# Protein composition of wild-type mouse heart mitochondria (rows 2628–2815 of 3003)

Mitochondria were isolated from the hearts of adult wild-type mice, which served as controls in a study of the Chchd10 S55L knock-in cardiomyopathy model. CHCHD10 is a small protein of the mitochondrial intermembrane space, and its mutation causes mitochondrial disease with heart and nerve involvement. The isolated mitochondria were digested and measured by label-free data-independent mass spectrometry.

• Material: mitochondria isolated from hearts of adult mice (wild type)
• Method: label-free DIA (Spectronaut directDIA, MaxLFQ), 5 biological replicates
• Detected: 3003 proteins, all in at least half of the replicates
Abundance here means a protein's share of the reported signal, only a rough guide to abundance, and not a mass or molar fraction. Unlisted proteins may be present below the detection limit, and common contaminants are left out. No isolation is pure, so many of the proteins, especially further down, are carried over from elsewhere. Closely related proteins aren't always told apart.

Developmentally-regulated GTP-binding protein 1 (Drg1) [P32233]: 0.52 ppm, seen in 3 of 5, usual location: nucleus and cytoplasm; Tight junction protein 2 (Tjp2) [Q9Z0U1]: 0.52 ppm, usual location: cell junction and adherens junction; Twinfilin-1 (Twf1) [Q91YR1]: 0.52 ppm, usual location: cytoplasm and cytoskeleton; Coiled-coil and C2 domain-containing protein 1B (Cc2d1b) [Q8BRN9]: 0.52 ppm, usual location: nucleus; Small ribosomal subunit protein eS19 (Rps19) [Q9CZX8]: 0.52 ppm, seen in 3 of 5, usual location: cytoplasm and nucleus; Transducin beta-like protein 2 (Tbl2) [Q9R099]: 0.51 ppm; Tubulointerstitial nephritis antigen-like (Tinagl1) [Q99JR5]: 0.51 ppm, usual location: secreted; Methionine synthase (Mtr) [A6H5Y3]: 0.51 ppm, usual location: cytoplasm; Phosphatidylinositol 5-phosphate 4-kinase type-2 alpha (Pip4k2a) [O70172]: 0.51 ppm, seen in 4 of 5, usual location: cell membrane and nucleus; Ubiquitin carboxyl-terminal hydrolase 24 (Usp24) [B1AY13]: 0.51 ppm; Complement factor I (Cfi) [Q61129]: 0.51 ppm, seen in 4 of 5, usual location: secreted and extracellular space; MTOR-associated protein MEAK7 (Meak7) [Q8K0P3]: 0.51 ppm, seen in 4 of 5, usual location: membrane and cytoplasm.
Glutathione S-transferase Mu 4 (Gstm4) [Q8R5I6]: 0.5 ppm, seen in 4 of 5, usual location: cytoplasm; PALM2-AKAP2 fusion protein (Pakap) [O54931]: 0.5 ppm, seen in 4 of 5, usual location: apical cell membrane; Transcription intermediary factor 1-beta (Trim28) [Q62318]: 0.5 ppm, seen in 4 of 5, usual location: nucleus; Hsp70-binding protein 1 (Hspbp1) [Q99P31]: 0.5 ppm, seen in 3 of 5; Clathrin interactor 1 (Clint1) [Q99KN9]: 0.5 ppm, usual location: cytoplasm and perinuclear region; 3 beta-hydroxysteroid dehydrogenase type 7 (Hsd3b7) [Q9EQC1]: 0.5 ppm, seen in 4 of 5, usual location: endoplasmic reticulum; Myelin expression factor 2 (Myef2) [Q8C854]: 0.5 ppm, seen in 4 of 5, usual location: nucleus; Syntaxin-binding protein 2 (Stxbp2) [Q64324]: 0.5 ppm; Ran GTPase-activating protein 1 (Rangap1) [P46061]: 0.5 ppm, usual location: cytoplasm and nucleus; WD repeat-containing protein 44 (Wdr44) [Q6NVE8]: 0.49 ppm, seen in 4 of 5, usual location: cytoplasm and cytosol; DmX-like protein 1 (Dmxl1) [Q6PNC0]: 0.49 ppm, seen in 3 of 5; Receptor-type tyrosine-protein phosphatase alpha (Ptpra) [P18052]: 0.49 ppm, seen in 3 of 5, usual location: cell membrane and cell junction.
Kinesin light chain 2 (Klc2) [O88448]: 0.49 ppm, seen in 4 of 5, usual location: cytoplasm and cytoskeleton; Formin-binding protein 1 (Fnbp1) [Q80TY0]: 0.49 ppm, seen in 4 of 5, usual location: cytoplasm and cytoskeleton; Multimerin-2 (Mmrn2) [A6H6E2]: 0.49 ppm, seen in 4 of 5, usual location: secreted and extracellular space; Spermatogenesis-defective protein 39 homolog (Vipas39) [Q8BGQ1]: 0.49 ppm, usual location: cytoplasm and cytoplasmic vesicle; Ubiquitin-like modifier-activating enzyme 5 (Uba5) [Q8VE47]: 0.49 ppm, seen in 3 of 5, usual location: cytoplasm and nucleus; Lysosomal cobalamin transporter ABCD4 (Abcd4) [O89016]: 0.49 ppm, usual location: endoplasmic reticulum and lysosome; Bifunctional polynucleotide phosphatase/kinase (Pnkp) [Q9JLV6]: 0.49 ppm, usual location: nucleus; Replication protein A 70 kDa DNA-binding subunit (Rpa1) [Q8VEE4]: 0.49 ppm, usual location: nucleus and pml body; Matrix remodeling-associated protein 8 (Mxra8) [Q9DBV4]: 0.49 ppm, usual location: cell membrane and cell junction; Exportin-1 (Xpo1) [Q6P5F9]: 0.48 ppm, usual location: cytoplasm and nucleus; Golgin subfamily A member 2 (Golga2) [Q921M4]: 0.48 ppm, usual location: Golgi and endoplasmic reticulum; Coagulation factor X (F10) [O88947]: 0.48 ppm, seen in 4 of 5, usual location: secreted.
Syncoilin (Sync) [Q9EPM5]: 0.48 ppm, seen in 4 of 5, usual location: cytoplasm and perinuclear region; Brefeldin A-inhibited guanine nucleotide-exchange protein 2 (Arfgef2) [A2A5R2]: 0.48 ppm, seen in 4 of 5, usual location: cytoplasm and membrane; Ubiquitin carboxyl-terminal hydrolase 47 (Usp47) [Q8BY87]: 0.48 ppm, usual location: cytoplasm; Transmembrane protein 176B (Tmem176b) [Q9R1Q6]: 0.48 ppm, seen in 3 of 5, usual location: nucleus; Angiopoietin-related protein 2 (Angptl2) [Q9R045]: 0.48 ppm, seen in 4 of 5, usual location: secreted; Prolyl 3-hydroxylase 1 (P3h1) [Q3V1T4]: 0.48 ppm, usual location: endoplasmic reticulum and secreted; Corticosteroid-binding globulin (Serpina6) [Q06770]: 0.48 ppm, usual location: secreted; Nucleoprotein TPR (Tpr) [F6ZDS4]: 0.48 ppm, usual location: nucleus and nuclear pore complex; Protein FAM3C (Fam3c) [Q91VU0]: 0.47 ppm, usual location: secreted and cytoplasmic vesicle; Band 4.1-like protein 3 (Epb41l3) [Q9WV92]: 0.47 ppm, usual location: cytoplasm and cytoskeleton; Golgi-associated PDZ and coiled-coil motif-containing protein (Gopc) [Q8BH60]: 0.47 ppm, usual location: cytoplasm and Golgi; LanC-like protein 2 (Lancl2) [Q9JJK2]: 0.47 ppm, usual location: nucleus and cytoplasm.
Peroxisome biogenesis factor 10 (Pex10) [B1AUE5]: 0.47 ppm, usual location: peroxisome; Protein FAM234A (Fam234a) [Q8C0Z1]: 0.46 ppm, seen in 4 of 5, usual location: membrane; Proliferating cell nuclear antigen (Pcna) [P17918]: 0.46 ppm, seen in 4 of 5, usual location: nucleus; Transcription elongation factor SPT5 (Supt5h) [O55201]: 0.46 ppm, usual location: nucleus; Cysteine sulfinic acid decarboxylase (Csad) [Q9DBE0]: 0.46 ppm, seen in 4 of 5; Damage-control phosphatase ARMT1 (Armt1) [A6H630]: 0.46 ppm, seen in 3 of 5; Alpha-protein kinase 2 (Alpk2) [Q91ZB0]: 0.46 ppm, usual location: basolateral cell membrane; ATPase family gene 2 protein homolog A (Afg2a) [Q3UMC0]: 0.46 ppm, usual location: cytoplasm and mitochondrion; ATP-dependent translocase ABCB1 (Abcb1a) [P21447]: 0.46 ppm, usual location: cell membrane and apical cell membrane; Major urinary protein 3 (Mup3) [P04939]: 0.46 ppm, seen in 3 of 5, usual location: secreted; Sideroflexin-3 (Sfxn3) [Q91V61]: 0.45 ppm, seen in 3 of 5, usual location: mitochondrion; Choline dehydrogenase, mitochondrial (Chdh) [Q8BJ64]: 0.45 ppm, seen in 4 of 5, usual location: mitochondrion.
Vesicle transport through interaction with t-SNAREs homolog 1B (Vti1b) [O88384]: 0.45 ppm, usual location: early endosome membrane and late endosome membrane; HEAT repeat-containing protein 5B (Heatr5b) [Q8C547]: 0.45 ppm, usual location: cytoplasm and perinuclear region; Protein Hook homolog 3 (Hook3) [Q8BUK6]: 0.45 ppm, usual location: cytoplasm and cytoskeleton; Alkaline phosphatase, tissue-nonspecific isozyme (Alpl) [P09242]: 0.45 ppm, usual location: cell membrane and extracellular vesicle membrane; Protein kinase C delta type (Prkcd) [P28867]: 0.45 ppm, seen in 3 of 5, usual location: cytoplasm and perinuclear region; Lysophosphatidic acid receptor 1 (Lpar1) [P61793]: 0.45 ppm, seen in 3 of 5, usual location: cell surface and cell membrane; Exosome RNA helicase MTR4 (Mtrex) [Q9CZU3]: 0.45 ppm, seen in 4 of 5, usual location: nucleus and nucleoplasm; Erythroid membrane-associated protein (Ermap) [Q9JLN5]: 0.45 ppm, usual location: cell membrane and cytoplasm; Proteasome subunit beta type-1 (Psmb1) [O09061]: 0.44 ppm, seen in 3 of 5, usual location: cytoplasm and nucleus; Scinderin (Scin) [Q60604]: 0.44 ppm, usual location: cytoplasm and cytoskeleton; Rootletin (Crocc) [Q8CJ40]: 0.44 ppm, usual location: cytoplasm and cytoskeleton; Uroporphyrinogen decarboxylase (Urod) [P70697]: 0.44 ppm, seen in 4 of 5, usual location: cytoplasm and cytosol.
Proline-serine-threonine phosphatase-interacting protein 2 (Pstpip2) [Q99M15]: 0.44 ppm, usual location: cytoplasm and membrane; VPS35 endosomal protein-sorting factor-like (Vps35l) [Q8BWQ6]: 0.44 ppm, usual location: membrane and endosome; CMP-sialic acid transporter (Slc35a1) [Q61420]: 0.44 ppm, usual location: Golgi; H/ACA ribonucleoprotein complex subunit DKC1 (Dkc1) [Q9ESX5]: 0.44 ppm, usual location: nucleus and nucleolus; E3 ubiquitin-protein ligase TRIP12 (Trip12) [G5E870]: 0.43 ppm, usual location: nucleus and nucleoplasm; Hemoglobin subunit beta-H1 (Hbb-bh1) [P04444]: 0.43 ppm, seen in 4 of 5; DDB1- and CUL4-associated factor 8 (Dcaf8) [Q8N7N5]: 0.43 ppm, seen in 4 of 5, usual location: nucleus and cytoplasm; Tropomodulin-3 (Tmod3) [Q9JHJ0]: 0.43 ppm, seen in 4 of 5, usual location: cytoplasm and cytoskeleton; Ribose-phosphate pyrophosphokinase 1 (Prps1) [Q9D7G0]: 0.43 ppm; Protein phosphatase 1 regulatory subunit 12A (Ppp1r12a) [Q9DBR7]: 0.43 ppm, seen in 4 of 5, usual location: cytoplasm and cytoskeleton; Rab GTPase-activating protein 1 (Rabgap1) [A2AWA9]: 0.43 ppm, usual location: cytoplasm and cytosol; Glutaredoxin-related protein 5, mitochondrial (Glrx5) [Q80Y14]: 0.43 ppm, usual location: mitochondrion.
(E3-independent) E2 ubiquitin-conjugating enzyme UBE2O (Ube2o) [Q6ZPJ3]: 0.43 ppm, usual location: cytoplasm and nucleus; Exocyst complex component 5 (Exoc5) [Q3TPX4]: 0.43 ppm, usual location: cytoplasm and midbody; Ras GTPase-activating-like protein IQGAP2 (Iqgap2) [Q3UQ44]: 0.43 ppm; Metalloproteinase inhibitor 3 (Timp3) [P39876]: 0.43 ppm, seen in 3 of 5, usual location: secreted and extracellular space; Proteasome activator complex subunit 4 (Psme4) [Q5SSW2]: 0.42 ppm, seen in 4 of 5, usual location: cytoplasm and cytosol; Argininosuccinate lyase (Asl) [Q91YI0]: 0.42 ppm, seen in 4 of 5; Zyxin (Zyx) [Q62523]: 0.42 ppm, usual location: cytoplasm and cytoskeleton; Protein wntless homolog (Wls) [Q6DID7]: 0.42 ppm, usual location: Golgi and cytoplasmic vesicle membrane; Plakophilin-4 (Pkp4) [Q68FH0]: 0.42 ppm, usual location: cell junction and desmosome; Hepatocyte growth factor-regulated tyrosine kinase substrate (Hgs) [Q99LI8]: 0.42 ppm, usual location: cytoplasm and early endosome membrane; Unconventional myosin-Id (Myo1d) [Q5SYD0]: 0.42 ppm, usual location: cytoplasm and perikaryon; Conserved oligomeric Golgi complex subunit 5 (Cog5) [Q8C0L8]: 0.42 ppm, usual location: cytoplasm and cytosol.
Vacuolar protein sorting-associated protein VTA1 homolog (Vta1) [Q9CR26]: 0.42 ppm, seen in 4 of 5, usual location: cytoplasm and endosome membrane; FACT complex subunit SSRP1 (Ssrp1) [Q08943]: 0.41 ppm, seen in 3 of 5, usual location: nucleus and chromosome; Mannose-1-phosphate guanylyltransferase regulatory subunit alpha (Gmppa) [Q922H4]: 0.41 ppm, usual location: cytoplasm; GDP-fucose protein O-fucosyltransferase 2 (Pofut2) [Q8VHI3]: 0.41 ppm, seen in 4 of 5, usual location: endoplasmic reticulum and Golgi; Probable phospholipid-transporting ATPase IIA (Atp9a) [O70228]: 0.41 ppm, usual location: early endosome membrane and recycling endosome membrane; Afadin (Afdn) [Q9QZQ1]: 0.41 ppm, seen in 4 of 5, usual location: cell junction and adherens junction; Periostin (Postn) [Q62009]: 0.41 ppm, seen in 4 of 5, usual location: Golgi and secreted; Protein bicaudal D homolog 2 (Bicd2) [Q921C5]: 0.41 ppm, usual location: Golgi and cytoplasm; NEDD8 ultimate buster 1 (Nub1) [P54729]: 0.41 ppm, seen in 4 of 5, usual location: nucleus; Protein canopy homolog 3 (Cnpy3) [Q9DAU1]: 0.41 ppm, seen in 3 of 5, usual location: endoplasmic reticulum; Glycogen phosphorylase, liver form (Pygl) [Q9ET01]: 0.41 ppm, seen in 3 of 5, usual location: cytoplasm and cytosol; Glutathione synthetase (Gss) [P51855]: 0.41 ppm, seen in 3 of 5.
Uridine-cytidine kinase-like 1 (Uckl1) [Q91YL3]: 0.41 ppm, seen in 3 of 5, usual location: cytoplasm and nucleus; Transcription factor p65 (Rela) [Q04207]: 0.41 ppm, usual location: nucleus and cytoplasm; Mitochondrial import receptor subunit TOM34 (Tomm34) [Q9CYG7]: 0.41 ppm, usual location: cytoplasm and mitochondrion; N-alpha-acetyltransferase 10 (Naa10) [Q9QY36]: 0.41 ppm, usual location: cytoplasm and nucleus; H(+)/Cl(-) exchange transporter 6 (Clcn6) [O35454]: 0.4 ppm, seen in 3 of 5, usual location: late endosome membrane; Coagulation factor XII (F12) [Q80YC5]: 0.4 ppm, seen in 4 of 5, usual location: secreted; Leiomodin-3 (Lmod3) [E9QA62]: 0.4 ppm, usual location: cytoplasm and myofibril; TOM1-like protein 2 (Tom1l2) [Q5SRX1]: 0.4 ppm, seen in 4 of 5; WD repeat, SAM and U-box domain-containing protein 1 (Wdsub1) [Q9D0I6]: 0.4 ppm; Nucleolar protein 3 (Nol3) [Q9D1X0]: 0.4 ppm, seen in 4 of 5, usual location: cytoplasm and mitochondrion; UDP-glucuronosyltransferase 1A7 (Ugt1a7) [Q6ZQM8]: 0.4 ppm, usual location: endoplasmic reticulum; DnaJ homolog subfamily C member 10 (Dnajc10) [Q9DC23]: 0.4 ppm, seen in 4 of 5, usual location: endoplasmic reticulum.
Pyruvate kinase PKLR (Pklr) [P53657]: 0.4 ppm, seen in 3 of 5; Immunoglobulin kappa variable 6-13 (Igkv6-13) [A0A075B5N7]: 0.39 ppm, seen in 4 of 5; Unconventional myosin-VI (Myo6) [Q64331]: 0.39 ppm, seen in 4 of 5, usual location: Golgi and nucleus; Small ribosomal subunit protein uS7 (Rps5) [P97461]: 0.39 ppm, usual location: cytoplasm and nucleus; ELKS/Rab6-interacting/CAST family member 1 (Erc1) [Q99MI1]: 0.39 ppm, usual location: cytoplasm and cytoskeleton; DnaJ homolog subfamily C member 3 (Dnajc3) [Q91YW3]: 0.39 ppm, seen in 4 of 5, usual location: endoplasmic reticulum; Platelet-activating factor acetylhydrolase 2, cytoplasmic (Pafah2) [Q8VDG7]: 0.39 ppm, usual location: cytoplasm and membrane; Tyrosine-protein phosphatase non-receptor type 23 (Ptpn23) [Q6PB44]: 0.39 ppm, seen in 4 of 5, usual location: nucleus and cytoplasm; Cyclin-dependent kinase 16 (Cdk16/Cdk17) [Q04735]: 0.39 ppm, usual location: cytoplasm and cytoplasmic vesicle; Palmitoyl-protein thioesterase ABHD10, mitochondrial (Abhd10) [Q6PE15]: 0.38 ppm, seen in 4 of 5, usual location: mitochondrion; cGMP-dependent protein kinase 1 (Prkg1) [P0C605]: 0.38 ppm, usual location: cytoplasm; Glucose-6-phosphate 1-dehydrogenase X (G6pdx) [Q00612]: 0.38 ppm, usual location: cytoplasm and cytosol.
Proteasome subunit beta type-8 (Psmb8) [P28063]: 0.38 ppm, usual location: cytoplasm and nucleus; Calponin-3 (Cnn3) [Q9DAW9]: 0.38 ppm, seen in 4 of 5; Probable ATP-dependent RNA helicase DDX46 (Ddx46) [Q569Z5]: 0.38 ppm, seen in 4 of 5, usual location: nucleus and cajal body; AP-1 complex subunit gamma-1 (Ap1g1) [P22892]: 0.38 ppm, seen in 4 of 5, usual location: Golgi and cytoplasmic vesicle; Developmentally-regulated GTP-binding protein 2 (Drg2) [Q9QXB9]: 0.38 ppm, usual location: nucleus and cytoplasm; U1 small nuclear ribonucleoprotein A (Snrpa) [Q62189]: 0.38 ppm, seen in 4 of 5, usual location: nucleus; Vacuolar protein-sorting-associated protein 36 (Vps36) [Q91XD6]: 0.37 ppm, usual location: cytoplasm and endosome; Disco-interacting protein 2 homolog B (Dip2b) [Q3UH60]: 0.37 ppm, seen in 3 of 5, usual location: cell projection and dendrite; C-Jun-amino-terminal kinase-interacting protein 3 (Mapk8ip3) [Q9ESN9]: 0.37 ppm, seen in 3 of 5, usual location: cytoplasm and Golgi; Tensin-2 (Tns2) [Q8CGB6]: 0.37 ppm, seen in 4 of 5, usual location: cell junction and focal adhesion; Exocyst complex component 7 (Exoc7) [O35250]: 0.37 ppm, usual location: cytoplasm and cytosol; V-type proton ATPase subunit a (Tcirg1) [Q9JHF5]: 0.37 ppm, seen in 4 of 5.
C-terminal-binding protein 2 (Ctbp2) [P56546]: 0.37 ppm, seen in 4 of 5, usual location: nucleus and synapse; Sorcin (Sri) [Q6P069]: 0.37 ppm, seen in 4 of 5, usual location: cytoplasm and sarcoplasmic reticulum membrane; ATP-dependent RNA helicase DHX29 (Dhx29) [Q6PGC1]: 0.37 ppm, usual location: cytoplasm; Cytochrome P450 2S1 (Cyp2s1) [Q9DBX6]: 0.37 ppm, seen in 3 of 5, usual location: endoplasmic reticulum and microsome membrane; Guanylate-binding protein 2 (Gbp2) [Q9Z0E6]: 0.37 ppm, usual location: cytoplasmic vesicle membrane and Golgi; Protein phosphatase 1 regulatory subunit 12C (Ppp1r12c) [Q3UMT1]: 0.37 ppm, seen in 4 of 5, usual location: cytoplasm and cytoskeleton; Ankyrin repeat and SOCS box protein 2 (Asb2) [Q8K0L0]: 0.37 ppm, seen in 4 of 5, usual location: cytoplasm and cytoskeleton; Calpain-7 (Capn7) [Q9R1S8]: 0.36 ppm, usual location: nucleus; DnaJ homolog subfamily C member 7 (Dnajc7) [Q9QYI3]: 0.36 ppm, usual location: cytoplasm and nucleus; Serine protease HTRA1 (Htra1) [Q9R118]: 0.36 ppm, usual location: cell membrane and secreted; Coiled-coil domain-containing protein 93 (Ccdc93) [Q7TQK5]: 0.36 ppm, usual location: early endosome; Coiled-coil domain-containing protein 50 (Ccdc50) [Q810U5]: 0.36 ppm, usual location: cytoplasm.
Structural maintenance of chromosomes protein 3 (Smc3) [Q9CW03]: 0.36 ppm, usual location: nucleus and chromosome; Stromal membrane-associated protein 1 (Smap1) [Q91VZ6]: 0.36 ppm, seen in 3 of 5, usual location: cell membrane; Alpha-mannosidase 2C1 (Man2c1) [Q91W89]: 0.35 ppm, usual location: cytoplasm; Sec1 family domain-containing protein 2 (Scfd2) [Q8BTY8]: 0.35 ppm, seen in 4 of 5; Transmembrane protein 214 (Tmem214) [Q8BM55]: 0.35 ppm, usual location: endoplasmic reticulum; Golgin subfamily A member 3 (Golga3) [P55937]: 0.35 ppm, usual location: cytoplasm and Golgi; DnaJ heat shock protein family (Hsp40) member C13 (Dnajc13) [D4AFX7]: 0.35 ppm, seen in 4 of 5; Calcium-binding protein 39-like (Cab39l) [Q9DB16]: 0.35 ppm; Protein furry homolog (Fry) [E9Q8I9]: 0.35 ppm, seen in 4 of 5, usual location: cytoplasm and cytoskeleton; Solute carrier family 12 member 9 (Slc12a9) [Q99MR3]: 0.35 ppm, seen in 4 of 5, usual location: cell membrane and lysosome; Unconventional myosin-Ib (Myo1b) [P46735]: 0.35 ppm; Tubulin-specific chaperone D (Tbcd) [Q8BYA0]: 0.35 ppm, usual location: cell junction and tight junction.
Cyclin-G-associated kinase (Gak) [Q99KY4]: 0.34 ppm, seen in 4 of 5, usual location: cytoplasm and perinuclear region; Phosducin-like protein (Pdcl) [Q9DBX2]: 0.34 ppm, seen in 4 of 5, usual location: cell projection and cilium; Serine protease inhibitor A3N (Serpina3n) [Q91WP6]: 0.34 ppm, seen in 4 of 5, usual location: secreted; Splicing factor 3B subunit 1 (Sf3b1) [Q99NB9]: 0.34 ppm, seen in 3 of 5, usual location: nucleus; Alpha-taxilin (Txlna) [Q6PAM1]: 0.34 ppm; DnaJ homolog subfamily C member 2 (Dnajc2) [P54103]: 0.34 ppm, seen in 4 of 5, usual location: nucleus and cytoplasm; GRIP1-associated protein 1 (Gripap1) [Q8VD04]: 0.33 ppm, usual location: early endosome membrane and recycling endosome membrane; E3 ubiquitin-protein ligase RNF213 (Rnf213) [E9Q555]: 0.33 ppm, usual location: cytoplasm and cytosol; Osteoclast-stimulating factor 1 (Ostf1) [Q62422]: 0.33 ppm, seen in 4 of 5, usual location: cytoplasm; Growth arrest-specific protein 7 (Gas7) [Q60780]: 0.33 ppm, seen in 4 of 5, usual location: cytoplasm; Neuroblastoma-amplified sequence (Nbas) [E9Q411]: 0.33 ppm, seen in 3 of 5; UV excision repair protein RAD23 homolog B (Rad23b) [P54728]: 0.33 ppm, usual location: nucleus and cytoplasm.
SEC23-interacting protein (Sec23ip) [Q6NZC7]: 0.33 ppm, seen in 4 of 5, usual location: cytoplasmic vesicle and copii-coated vesicle membrane; Signal-induced proliferation-associated protein 1 (Sipa1) [P46062]: 0.33 ppm, seen in 4 of 5, usual location: nucleus and cytoplasm; Neogenin (Neo1) [P97798]: 0.33 ppm, seen in 4 of 5, usual location: cell membrane; Pumilio homolog 1 (Pum1) [Q80U78]: 0.33 ppm, seen in 4 of 5, usual location: cytoplasm and p-body; NudC domain-containing protein 2 (Nudcd2) [Q9CQ48]: 0.33 ppm, seen in 4 of 5, usual location: chromosome and centromere; S-adenosyl-L-methionine-dependent tRNA 4-demethylwyosine synthase TYW1 (Tyw1) [Q8BJM7]: 0.33 ppm, seen in 3 of 5; Zinc finger CCCH type-containing 7B (Zc3h7b) [F8VPP8]: 0.32 ppm, seen in 3 of 5; PX domain-containing protein kinase-like protein (Pxk) [Q8BX57]: 0.32 ppm, seen in 4 of 5, usual location: cytoplasm and cell membrane.